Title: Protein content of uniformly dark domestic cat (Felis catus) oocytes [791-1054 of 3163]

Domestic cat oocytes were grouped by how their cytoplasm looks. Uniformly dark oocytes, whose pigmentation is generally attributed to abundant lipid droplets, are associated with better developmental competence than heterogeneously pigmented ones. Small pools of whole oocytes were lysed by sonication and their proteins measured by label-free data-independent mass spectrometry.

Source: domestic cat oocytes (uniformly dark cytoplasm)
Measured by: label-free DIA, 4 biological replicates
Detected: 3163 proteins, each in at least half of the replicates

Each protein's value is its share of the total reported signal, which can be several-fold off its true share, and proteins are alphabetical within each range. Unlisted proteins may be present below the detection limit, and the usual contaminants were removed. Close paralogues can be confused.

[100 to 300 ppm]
A0A337SDR6, Protein S100-A11
A0A5F5XZ27, Ig-like domain-containing protein
ABCD3, ATP-binding cassette sub-family D member 3
ACSL4, long-chain-fatty-acid--CoA ligase
ACSS3, Acyl-CoA synthetase short-chain family member 3, mitochondrial
ALDH18A1, Delta-1-pyrroline-5-carboxylate synthase
AP1B1, AP complex subunit beta
APBB1, Hemopexin
APEX1, DNA-(apurinic or apyrimidinic site) endonuclease
ASPH, Aspartyl/asparaginyl beta-hydroxylase
ATP5F1D, ATP synthase F(1) complex subunit delta, mitochondrial
BRD4, Bromodomain-containing protein 2
BSG, Basigin
BTF3, Transcription factor BTF3
CARS1, Cysteine--tRNA ligase, cytoplasmic
CERS1, Coatomer subunit epsilon
CLIC4, Chloride intracellular channel protein
COPB2, Coatomer subunit beta'
COQ3, Ubiquinone biosynthesis O-methyltransferase, mitochondrial
CSNK2A1, Casein kinase II subunit alpha
DCTN1, Dynactin subunit 1
DNAJA1, DnaJ homolog subfamily A member 1
DPEP1, Dipeptidase
EIF4E1B, Eukaryotic translation initiation factor 4E family member 1B
EPB41L2, Protein 4.1
ETHE1, Persulfide dioxygenase ETHE1, mitochondrial
FAU, Ubiquitin-like protein FUBI
FKBP10, peptidylprolyl isomerase
GCAT, 2-amino-3-ketobutyrate coenzyme A ligase, mitochondrial
GLB1, Beta-galactosidase
H1-10, H1.10 linker histone
H2AX, Histone H2A
HMGB1, High mobility group protein B1
HMOX2, Heme oxygenase 1
HNRNPF, Heteroous nuclear ribonucleoprotein F
HSPG2, Basement membrane-specific heparan sulfate proteoglycan core protein
HTRA2, Serine protease HTRA2, mitochondrial
HYI, Putative hydroxypyruvate isomerase
IBA57, Iron-sulfur cluster assembly factor IBA57
ISYNA1, Inositol-3-phosphate synthase 1
JCHAIN, Joining chain of multimeric IgA and IgM
JPT2, Jupiter microtubule associated homolog 2
LAMTOR3, Ragulator complex protein LAMTOR3
LNPK, Endoplasmic reticulum junction formation protein lunapark
MSH2, DNA mismatch repair protein
MSR1, Macrophage scavenger receptor 1
MYL4, Myosin light chain 4
NAPG, Gamma-soluble NSF attachment protein
NDUFA5, NADH dehydrogenase [ubiquinone] 1 alpha subcomplex subunit 5
NDUFA8, NADH dehydrogenase [ubiquinone] 1 alpha subcomplex subunit 8
NDUFV1, NADH dehydrogenase [ubiquinone] flavoprotein 1, mitochondrial
NFS1, Cysteine desulfurase
NUCB1, Nucleobindin-1
NUP214, Nucleoporin 214
OXR1, Oxidation resistance protein 1
PABPC1, Polyadenylate-binding protein
PCCA, Propionyl-CoA carboxylase alpha chain, mitochondrial
PCYOX1, Prenylcysteine oxidase 1
PDHX, Dihydrolipoamide acetyltransferase component of pyruvate dehydrogenase complex
PFDN5, Prefoldin subunit 5
PPIF, Peptidyl-prolyl cis-trans isomerase
PPP5C, Serine/threonine-protein phosphatase
PSMA2, Proteasome subunit alpha type
PSMD1, 26S proteasome non-ATPase regulatory subunit 1
PSMD3, 26S proteasome regulatory subunit RPN3
PTGFRN, Prostaglandin F2 receptor negative regulator
RNF123, Acylamino-acid-releasing enzyme
RPL10, Uncharacterized protein
RPL22, Large ribosomal subunit protein eL22
RPLP0, Large ribosomal subunit protein uL10
RPS2, Small ribosomal subunit protein uS5
RPS24, 40S ribosomal protein S24
RPS3A, Small ribosomal subunit protein eS1
RPS7, Small ribosomal subunit protein eS7
RRAGA, Ras-related GTP-binding protein
SDHA, Succinate dehydrogenase [ubiquinone] flavoprotein subunit, mitochondrial
SGPL1, Sphingosine-1-phosphate lyase 1
SLC25A11, Mitochondrial 2-oxoglutarate/malate carrier protein
SLC25A31, ADP/ATP translocase
SND1, Staphylococcal nuclease domain-containing protein
SNRPD2, Small nuclear ribonucleoprotein Sm D2
SUCLG2, Succinate--CoA ligase
TK2, Thymidine kinase 2, mitochondrial
TTR, Transthyretin
UBE2I, SUMO-conjugating enzyme UBC9
UBE2L3, E2 ubiquitin-conjugating enzyme
UQCRB, Cytochrome b-c1 complex subunit 7
VBP1, Prefoldin subunit 3
VPS29, Vacuolar protein sorting-associated protein 29
WEE2, Wee1-like protein kinase
ZFYVE1, Zinc finger FYVE domain-containing protein 1

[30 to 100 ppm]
A0A2I2USM8, Ig-like domain-containing protein
A0A337SA19, Ig-like domain-containing protein
A0A5F5XYR4, Peptidase M16C associated domain-containing protein
ABCG2, Broad substrate specificity ATP-binding cassette transporter ABCG2
ACAD9, Complex I assembly factor ACAD9, mitochondrial
ACAT2, Acetyl-CoA acetyltransferase 2
ADPRS, ADP-ribosylhydrolase ARH3
ALYREF, Aly/REF export factor
AP2B1, AP complex subunit beta
APRT, Adenine phosphoribosyltransferase
ARL8B, ADP-ribosylation factor-like protein 8B
ARPC5L, Actin-related protein 2/3 complex subunit 5
ATIC, Bifunctional purine biosynthesis protein ATIC
ATOX1, Copper transport protein ATOX1
ATP1B1, Sodium/potassium-transporting ATPase subunit beta
ATP6V1E1, ATPase H+ transporting V1 subunit E1
BCAT2, Branched-chain-amino-acid aminotransferase
BDH1, D-beta-hydroxybutyrate dehydrogenase, mitochondrial
BOLA2B, BolA-like protein 2
CAD, Multifunctional protein CAD
CDH2, Cadherin-2
CDK5, Cyclin-dependent kinase 5
CHDH, Choline dehydrogenase
CISD2, CDGSH iron-sulfur domain-containing protein 2
CKAP5, Cytoskeleton-associated protein 5
CLIC1, Chloride intracellular channel protein
CMPK1, UMP-CMP kinase
CNP, 2',3'-cyclic-nucleotide 3'-phosphodiesterase
COL21A1, Collagen alpha-1(XXI) chain
COLGALT1, procollagen galactosyltransferase
CORO1B, Coronin
CPNE1, Copine-1
CTNNA1, Catenin alpha-1
CYB5B, Cytochrome b5
CYB5R1, NADH-cytochrome b5 reductase
DDX1, ATP-dependent RNA helicase
DHODH, Dihydroorotate dehydrogenase (quinone), mitochondrial
DSP, Desmoplakin
DTD1, D-aminoacyl-tRNA deacylase
DTYMK, Thymidylate kinase
EFCAB7, Phosphoglucomutase-1
EIF3K, Eukaryotic translation initiation factor 3 subunit K
EIF4ENIF1, Eukaryotic translation initiation factor 4E nuclear import factor 1
ELAVL1, ELAV-like protein
ENO3, Beta-enolase
ERLEC1, Endoplasmic reticulum lectin
FAM3C, FAM3 metabolism regulating signaling molecule C
FBXO7, F-box only protein 7
FKBP3, peptidylprolyl isomerase
FLNB, Filamin B
FUBP1, Far upstream element-binding protein 1
FXR2, FMR1 autosomal homolog 2
GALE, UDP-glucose 4-epimerase
GET3, Guided entry of tail-anchored proteins factor 3, ATPase
GLRX5, Glutaredoxin-related protein 5, mitochondrial
GNAI2, Guanine nucleotide-binding protein G(i) subunit alpha-2
GNPDA2, Glucosamine-6-phosphate isomerase
GXYLT1, Glucoside xylosyltransferase 1
HARS1, Histidine--tRNA ligase, cytoplasmic
HINT1, HIT domain-containing protein
HNRNPDL, Heterogeneous nuclear ribonucleoprotein D-like
HP, Haptoglobin
HSD17B12, Very-long-chain 3-oxoacyl-CoA reductase
HSPBP1, Hsp70-binding protein 1
ILF2, Interleukin enhancer-binding factor 2
ITPR1, Inositol 1,4,5-trisphosphate receptor
JUP, Junction plakoglobin
KHDRBS1, KH RNA binding domain containing, signal transduction associated 1
KHSRP, Far upstream element-binding protein 2
KIF12, Kinesin-like protein
LAP3, Cytosol aminopeptidase
LOC101094346, Uncharacterized protein
LOC101096317, Glutathione S-transferase
LOC101097198, Prealbumin-like fold domain-containing protein
LOC102901316, Carbonyl reductase (NADPH)
MAP4, Microtubule-associated protein
MAPRE1, Microtubule-associated protein RP/EB family member 1
MFGE8, Milk fat globule EGF and factor V/VIII domain containing
MFN2, Mitofusin 2
MRS2, Magnesium transporter
MTPN, Myotrophin
NDUFA10, NADH dehydrogenase [ubiquinone] 1 alpha subcomplex subunit 10, mitochondrial
NDUFA2, NADH dehydrogenase [ubiquinone] 1 alpha subcomplex subunit 2
NDUFA6, NADH dehydrogenase [ubiquinone] 1 alpha subcomplex subunit 6
NDUFB8, NADH dehydrogenase [ubiquinone] 1 beta subcomplex subunit 8, mitochondrial
NDUFS1, NADH-ubiquinone oxidoreductase 75 kDa subunit, mitochondrial
NDUFS8, NADH dehydrogenase [ubiquinone] iron-sulfur protein 8, mitochondrial
NLN, Neurolysin, mitochondrial
NONO, Non-POU domain-containing octamer-binding protein
NPTN, Neuroplastin
OCIAD2, OCIA domain containing 2
PA2G4, Proliferation-associated protein 2G4
PAFAH1B1, Platelet-activating factor acetylhydrolase IB subunit beta
PCMT1, Protein-L-isoaspartate O-methyltransferase
PDCD6IP, Programmed cell death 6-interacting protein
PDLIM1, PDZ and LIM domain 1
PDPR, Pyruvate dehydrogenase phosphatase regulatory subunit
PFDN4, Prefoldin subunit 4
PGM2, Phosphoglucomutase 2
PGP, Glycerol-3-phosphate phosphatase
PIP4K2C, Phosphatidylinositol 5-phosphate 4-kinase type-2 gamma
PIP4P2, Phosphatidylinositol-4,5-bisphosphate 4-phosphatase
PITPNA, Phosphatidylinositol transfer protein alpha isoform
PNPT1, Polyribonucleotide nucleotidyltransferase 1, mitochondrial
POR, NADPH--cytochrome P450 reductase
PPME1, Protein phosphatase methylesterase 1
PPP2CA, Serine/threonine-protein phosphatase
PRMT5, Protein arginine N-methyltransferase 5
PRPF19, Pre-mRNA-processing factor 19
PRPSAP2, Phosphoribosyl pyrophosphate synthase-associated protein 2
PSMA3, Proteasome subunit alpha type
PSMA4, Proteasome subunit alpha type
PSMB2, Proteasome subunit beta
PSMB5, Proteasome subunit beta
PSMD11, 26S proteasome non-ATPase regulatory subunit 11
PSMD14, 26S proteasome non-ATPase regulatory subunit 14
PSMD5, 26S proteasome non-ATPase regulatory subunit 5
PSMD7, 26S proteasome non-ATPase regulatory subunit 7
PSMF1, Proteasome inhibitor PI31 subunit
PTBP1, Polypyrimidine tract-binding protein 1
PTGES3, Prostaglandin E synthase 3
PTPMT1, Protein tyrosine phosphatase mitochondrial 1
RAB5C, small monomeric GTPase
RAB6B, Ras-related protein Rab-6B
RAB9A, small monomeric GTPase
RABGGTA, Geranylgeranyl transferase type-2 subunit alpha
RABGGTB, Geranylgeranyl transferase type-2 subunit beta
RBPMS2, RNA binding protein, mRNA processing factor 2
RCN1, Reticulocalbin 1
RPA2, Replication protein A 32 kDa subunit
RPA3, Replication protein A 14 kDa subunit
RPL15, Ribosomal protein L15
RPL19, Ribosomal protein L19
RPL21, Large ribosomal subunit protein eL21
RPL3, Large ribosomal subunit protein uL3
RPL38, Large ribosomal subunit protein eL38
RPS23, Small ribosomal subunit protein uS12
RUVBL2, RuvB-like helicase
S100A10, Protein S100-A10
SCO1, Synthesis of cytochrome C oxidase 1
SEPTIN2, Septin
SGSH, N-sulfoglucosamine sulfohydrolase
SH3GLB1, Endophilin-B1
SNRPB, Small nuclear ribonucleoprotein-associated protein
SNX5, Sorting nexin 5
SRSF10, Serine/arginine-rich splicing factor 10
SSBP1, Single-stranded DNA-binding protein
ST3GAL4, m7GpppX diphosphatase
STOML2, Stomatin-like protein 2, mitochondrial
STT3A, Dolichyl-diphosphooligosaccharide--protein glycosyltransferase subunit STT3A
SURF4, Surfeit locus protein 4
SYCE1, Synaptonemal complex central element protein 1
SYNCRIP, Synaptotagmin binding cytoplasmic RNA interacting protein
TARS1, threonine--tRNA ligase
TCEA3, Transcription elongation factor A protein 3
TKTL1, transketolase
TM9SF4, Transmembrane 9 superfamily member
TMEM263, Transmembrane protein 263
TMPO, Thymopoietin
TOMM22, Mitochondrial import receptor subunit TOM22 homolog
TPM4, Tropomyosin 4
TPP2, Tripeptidyl-peptidase 2
TPR, Nucleoprotein TPR
TRA2B, Transformer-2 protein homolog alpha
TRAPPC3, Trafficking protein particle complex subunit 3
TRIM28, Tripartite motif containing 28
TXNRD1, Thioredoxin reductase 1, cytoplasmic
UFM1, Ubiquitin-fold modifier 1
UQCR10, Cytochrome b-c1 complex subunit 9
VCL, Vinculin
VPS26C, Vacuolar protein sorting-associated protein 26C
VPS4A, vesicle-fusing ATPase
WARS1, Tryptophan--tRNA ligase, cytoplasmic